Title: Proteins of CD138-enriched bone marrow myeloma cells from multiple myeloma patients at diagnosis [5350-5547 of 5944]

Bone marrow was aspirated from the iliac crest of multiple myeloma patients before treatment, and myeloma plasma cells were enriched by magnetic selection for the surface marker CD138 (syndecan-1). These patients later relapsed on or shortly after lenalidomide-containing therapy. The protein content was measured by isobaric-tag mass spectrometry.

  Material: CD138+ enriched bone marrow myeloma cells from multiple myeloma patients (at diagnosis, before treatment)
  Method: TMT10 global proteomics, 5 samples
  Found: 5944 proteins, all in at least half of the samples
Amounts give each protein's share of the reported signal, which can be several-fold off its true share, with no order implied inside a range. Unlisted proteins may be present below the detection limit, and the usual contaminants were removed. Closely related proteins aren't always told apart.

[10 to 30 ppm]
  A0A0J9YYD9, Tudor domain-containing protein
  ACBD5, Acyl-CoA-binding domain-containing protein 5 [Q5T8D3]
  ADAP2, Arf-GAP with dual PH domain-containing protein 2 [Q9NPF8]
  AFF4, AF4/FMR2 family member 4 [Q9UHB7]
  ANKRD11/ANKRD12, Ankyrin repeat domain-containing protein 11 [Q6UB99]
  ANKS1A, Ankyrin repeat and SAM domain-containing protein 1A [Q92625]
  ANO10, Anoctamin-10 [Q9NW15]
  ARAF, Serine/threonine-protein kinase A-Raf [P10398]
  ASCC2, Activating signal cointegrator 1 complex subunit 2 [Q9H1I8]
  ATG2A, Autophagy-related protein 2 homolog A [Q2TAZ0]
  BRD3, Bromodomain-containing protein 3 [Q15059]
  C11orf68, UPF0696 protein C11orf68 [Q9H3H3]
  C15orf40, UPF0235 protein C15orf40 [Q8WUR7]
  C3orf38, Uncharacterized protein C3orf38 [Q5JPI3]
  C5orf22, UPF0489 protein C5orf22 [Q49AR2]
  CAMKK2, Calcium/calmodulin-dependent protein kinase kinase 2 [Q96RR4]
  CCNB1, G2/mitotic-specific cyclin-B1 [P14635]
  CD82, CD82 antigen [P27701]
  CDC37L1, Hsp90 co-chaperone Cdc37-like 1 [Q7L3B6]
  CDK8, Cyclin-dependent kinase 8 [P49336]
  CEP76, Centrosomal protein of 76 kDa [Q8TAP6]
  CHM, Rab proteins geranylgeranyltransferase component A 1 [P24386]
  CHRAC1, Chromatin accessibility complex protein 1 [Q9NRG0]
  CNN3, Calponin-3 [Q15417]
  CNOT11, CCR4-NOT transcription complex subunit 11 [Q9UKZ1]
  COMMD6, COMM domain-containing protein 6 [Q7Z4G1]
  CPA3, Mast cell carboxypeptidase A [P15088]
  CUSTOS, Protein CUSTOS [Q96C57]
  DAAM1, Disheveled-associated activator of morphogenesis 1 [Q9Y4D1]
  DAPP1, Dual adapter for phosphotyrosine and 3-phosphotyrosine and 3-phosphoinositide [Q9UN19]
  DDAH1, N(G),N(G)-dimethylarginine dimethylaminohydrolase 1 [O94760]
  DNAJA4, DnaJ homolog subfamily A member 4 [Q8WW22]
  EDRF1, Erythroid differentiation-related factor 1 [Q3B7T1]
  ESAM, Endothelial cell-selective adhesion molecule [Q96AP7]
  EVI5L, EVI5-like protein [Q96CN4]
  F2, Prothrombin [P00734]
  FAM193B, Protein FAM193B [Q96PV7]
  FBXO38, F-box only protein 38 [Q6PIJ6]
  FEM1B, Protein fem-1 homolog B [Q9UK73]
  FKBPL, FK506-binding protein-like [Q9UIM3]
  FOLR2, Folate receptor beta [P14207]
  GP9, Platelet glycoprotein IX [P14770]
  GSE1, Genetic suppressor element 1 [Q14687]
  GSTT1, Glutathione S-transferase theta-1 [P30711]
  GTF2H1, General transcription factor IIH subunit 1 [P32780]
  IGFBP2, Insulin-like growth factor-binding protein 2 [P18065]
  IRF2BPL, Probable E3 ubiquitin-protein ligase IRF2BPL [Q9H1B7]
  JMJD6, Bifunctional arginine demethylase and lysyl-hydroxylase JMJD6 [Q6NYC1]
  LGALS8, Galectin-8 [O00214]
  LGMN, Legumain [Q99538]
  LSM14B, Protein LSM14 homolog B [Q9BX40]
  MANBAL, Protein MANBAL [Q9NQG1]
  MAP1LC3B/MAP1LC3B2/MAP1LC3A, Microtubule-associated protein 1 light chain 3 beta [Q9GZQ8]
  MED25, Mediator of RNA polymerase II transcription subunit 25 [Q71SY5]
  MKKS, Alternative protein MKKS [Q9HB66]
  MRPL12, Large ribosomal subunit protein bL12m [P52815]
  MRPL57, Large ribosomal subunit protein mL63 [Q9BQC6]
  MRPS18B, Small ribosomal subunit protein mS40 [Q9Y676]
  MSL1, Male-specific lethal 1 homolog [Q68DK7]
  MTG2, Mitochondrial ribosome-associated GTPase 2 [Q9H4K7]
  MTURN, Maturin [Q8N3F0]
  NARF, Nuclear prelamin A recognition factor [Q9UHQ1]
  NUF2, Kinetochore protein Nuf2 [Q9BZD4]
  NUGGC, Nuclear GTPase SLIP-GC [Q68CJ6]
  OGFOD1, Prolyl 3-hydroxylase OGFOD1 [Q8N543]
  OSBPL7, Oxysterol-binding protein-related protein 7 [Q9BZF2]
  OSBPL8, Oxysterol-binding protein-related protein 8 [Q9BZF1]
  OTUD5, OTU domain-containing protein 5 [Q96G74]
  PARS2, Probable proline--tRNA ligase, mitochondrial [Q7L3T8]
  PKP2, Plakophilin-2 [Q99959]
  POLR2I, DNA-directed RNA polymerase II subunit RPB9 [P36954]
  PRKAR1B, cAMP-dependent protein kinase type I-beta regulatory subunit [P31321]
  PRPF18, Pre-mRNA-splicing factor 18 [Q99633]
  PTDSS2, Phosphatidylserine synthase 2 [Q9BVG9]
  PTGR1, Prostaglandin reductase 1 [Q14914]
  RAB2B, Ras-related protein Rab-2B [Q8WUD1]
  RAD17, Cell cycle checkpoint protein RAD17 [O75943]
  RASSF6, Ras association domain-containing protein 6 [Q6ZTQ3]
  RHOB, Rho-related GTP-binding protein RhoB [P62745]
  RWDD4, RWD domain-containing protein 4 [Q6NW29]
  SCAMP5, Secretory carrier-associated membrane protein 5 [Q8TAC9]
  SELPLG, P-selectin glycoprotein ligand 1 [Q14242]
  SETMAR, Histone-lysine N-methyltransferase SETMAR [Q53H47]
  SFXN4, Sideroflexin-4 [Q6P4A7]
  SH3BP5, SH3 domain-binding protein 5 [O60239]
  SIGLEC9, Sialic acid-binding Ig-like lectin 9 [Q9Y336]
  SIRPB1, Signal-regulatory protein beta-1 [O00241]
  SLC43A3, Equilibrative nucleobase transporter 1 [Q8NBI5]
  SNRPE, Small nuclear ribonucleoprotein E [P62304]
  SSU72, RNA polymerase II subunit A C-terminal domain phosphatase SSU72 [Q9NP77]
  SUOX, Sulfite oxidase, mitochondrial [P51687]
  TAPT1, Transmembrane anterior posterior transformation protein 1 homolog [Q6NXT6]
  TAX1BP3, Tax1-binding protein 3 [O14907]
  TBC1D9, TBC1 domain family member 9 [Q6ZT07]
  THUMPD2, U6 snRNA (guanine-N(2))-methyltransferase THUMPD2 [Q9BTF0]
  TIMM21, Mitochondrial import inner membrane translocase subunit Tim21 [Q9BVV7]
  TINF2, TERF1-interacting nuclear factor 2 [Q9BSI4]
  TNRC6A/TNRC6C, Trinucleotide repeat-containing gene 6A protein [Q8NDV7]
  TONSL, Tonsoku-like protein [Q96HA7]
  TRAFD1, TRAF-type zinc finger domain-containing protein 1 [O14545]
  TRAPPC2L, Trafficking protein particle complex subunit 2-like protein [Q9UL33]
  TRIM24, Transcription intermediary factor 1-alpha [O15164]
  TRIM32, E3 ubiquitin-protein ligase TRIM32 [Q13049]
  TSC22D1, TSC22 domain family protein 1 [Q15714]
  UNC13B, Protein unc-13 homolog B [O14795]
  UQCC2, Ubiquinol-cytochrome c reductase complex assembly factor 2 [Q9BRT2]
  UQCC3, Ubiquinol-cytochrome-c reductase complex assembly factor 3 [Q6UW78]
  USP22, Ubiquitin carboxyl-terminal hydrolase 22 [Q9UPT9]
  VPS50, Syndetin [Q96JG6]
  WASHC3, WASH complex subunit 3 [Q9Y3C0]
  WDR77, Methylosome protein WDR77 [Q9BQA1]
  XPNPEP3, Xaa-Pro aminopeptidase 3 [Q9NQH7]
  ZAP70, Tyrosine-protein kinase ZAP-70 [P43403]
  ZDHHC5, Palmitoyltransferase ZDHHC5 [Q9C0B5]
  ZMYND11, Zinc finger MYND domain-containing protein 11 [Q15326]
  ZNF217, Zinc finger protein 217 [O75362]
  ZNFX1, NFX1-type zinc finger-containing protein 1 [Q9P2E3]

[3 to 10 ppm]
  ABLIM1, Actin-binding LIM protein 1 [O14639]
  ACTL8, Actin-like protein 8 [Q9H568]
  AK4, Adenylate kinase 4, mitochondrial [P27144]
  AKT1S1, Proline-rich AKT1 substrate 1 [Q96B36]
  ANAPC4, Anaphase-promoting complex subunit 4 [Q9UJX5]
  APOL3, Apolipoprotein L3 [O95236]
  ARHGAP35, Rho GTPase-activating protein 35 [Q9NRY4]
  BCAM, Basal cell adhesion molecule [P50895]
  BLTP3A, Bridge-like lipid transfer protein family member 3A [Q6BDS2]
  C7orf25, UPF0415 protein C7orf25 [Q9BPX7]
  C9orf78, Splicing factor C9orf78 [Q9NZ63]
  C9orf85, Uncharacterized protein C9orf85 [Q96MD7]
  CARNMT1, Carnosine N-methyltransferase [Q8N4J0]
  CCM2, Cerebral cavernous malformations 2 protein [Q9BSQ5]
  CDC23, Cell division cycle protein 23 homolog [Q9UJX2]
  CDK6, Cyclin-dependent kinase 6 [Q00534]
  CINP, Cyclin-dependent kinase 2-interacting protein [Q9BW66]
  CYTIP, Cytohesin-interacting protein [O60759]
  DAB2, Disabled homolog 2 [P98082]
  DCUN1D1, DCN1-like protein 1 [Q96GG9]
  DDX49, Probable ATP-dependent RNA helicase DDX49 [Q9Y6V7]
  DENND2D, DENN domain-containing protein 2D [Q9H6A0]
  DHCR7, 7-dehydrocholesterol reductase [Q9UBM7]
  DHX33, ATP-dependent RNA helicase DHX33 [Q9H6R0]
  EXOC6B, Exocyst complex component 6B [Q9Y2D4]
  FGGY, FGGY carbohydrate kinase domain-containing protein [Q96C11]
  FKBP9, Peptidyl-prolyl cis-trans isomerase FKBP9 [O95302]
  GINS3, DNA replication complex GINS protein PSF3 [Q9BRX5]
  GPATCH1, G patch domain-containing protein 1 [Q9BRR8]
  GRPEL2, GrpE protein homolog 2, mitochondrial [Q8TAA5]
  HAUS4, HAUS augmin-like complex subunit 4 [Q9H6D7]
  INIP, SOSS complex subunit C [Q9NRY2]
  ISG20L2, Interferon-stimulated 20 kDa exonuclease-like 2 [Q9H9L3]
  ISOC2, Isochorismatase domain-containing protein 2 [Q96AB3]
  KAT6A, Histone acetyltransferase KAT6A [Q92794]
  KEAP1, Kelch-like ECH-associated protein 1 [Q14145]
  KIF1B/KIF1A, Kinesin-like protein KIF1B [O60333]
  KLC2, Kinesin light chain 2 [Q9H0B6]
  LAGE3, EKC/KEOPS complex subunit LAGE3 [Q14657]
  LIMK1, LIM domain kinase 1 [P53667]
  MEAF6, Chromatin modification-related protein MEAF6 [Q9HAF1]
  METTL9, Protein-L-histidine N-pros-methyltransferase [Q9H1A3]
  MIS12, Protein MIS12 homolog [Q9H081]
  MMGT1, ER membrane protein complex subunit 5 [Q8N4V1]
  MRTFA, Myocardin-related transcription factor A [Q969V6]
  MTERF3, Transcription termination factor 3, mitochondrial [Q96E29]
  NFATC1, Nuclear factor of activated T-cells, cytoplasmic 1 [O95644]
  NOPCHAP1, NOP protein chaperone 1 [Q8N5I9]
  NUDT6, Nucleoside diphosphate-linked moiety X motif 6 [P53370]
  NUFIP1, FMR1-interacting protein NUFIP1 [Q9UHK0]
  OGFOD2, 2-oxoglutarate and iron-dependent oxygenase domain-containing protein 2 [Q6N063]
  OPLAH, 5-oxoprolinase [O14841]
  ORMDL3, ORM1-like protein 3 [Q8N138]
  PALLD/MYPN, Palladin [Q8WX93]
  PAXIP1, PAX-interacting protein 1 [Q6ZW49]
  PHF12, PHD finger protein 12 [Q96QT6]
  PHF20L1, PHD finger protein 20-like protein 1 [A8MW92]
  PI4K2A, Phosphatidylinositol 4-kinase type 2-alpha [Q9BTU6]
  PI4K2B, Phosphatidylinositol 4-kinase type 2-beta [Q8TCG2]
  PITPNM1, Membrane-associated phosphatidylinositol transfer protein 1 [O00562]
  PPCDC, Phosphopantothenoylcysteine decarboxylase [Q96CD2]
  PPP1R3E, Protein phosphatase 1 regulatory subunit 3E [Q9H7J1]
  PTPN9, Tyrosine-protein phosphatase non-receptor type 9 [P43378]
  PUS3, tRNA pseudouridine(38/39) synthase [Q9BZE2]
  RFK, Riboflavin kinase [Q969G6]
  RIPK2, Receptor-interacting serine/threonine-protein kinase 2 [O43353]
  SERGEF, Secretion-regulating guanine nucleotide exchange factor [Q9UGK8]
  SERINC1, Serine incorporator 1 [Q9NRX5]
  SMG7, Nonsense-mediated mRNA decay factor SMG7 [Q92540]
  TAF2, Transcription initiation factor TFIID subunit 2 [Q6P1X5]
  TIMELESS, Protein timeless homolog [Q9UNS1]
  TMCC3, Transmembrane and coiled-coil domain protein 3 [Q9ULS5]
  TOM1L2, TOM1-like protein 2 [Q6ZVM7]
  TRAK2, Trafficking kinesin-binding protein 2 [O60296]
  TRIM10, Tripartite motif-containing protein 10 [Q9UDY6]
  UTP25, U3 small nucleolar RNA-associated protein 25 homolog [Q68CQ4]
  XAF1, XIAP-associated factor 1 [Q6GPH4]
  YIPF6, Protein YIPF6 [Q96EC8]
  ZDHHC17, Palmitoyltransferase ZDHHC17 [Q8IUH5]
  ZKSCAN1, Zinc finger protein with KRAB and SCAN domains 1 [P17029]
  ZNF384/ZNF362, Zinc finger protein 384 [Q8TF68]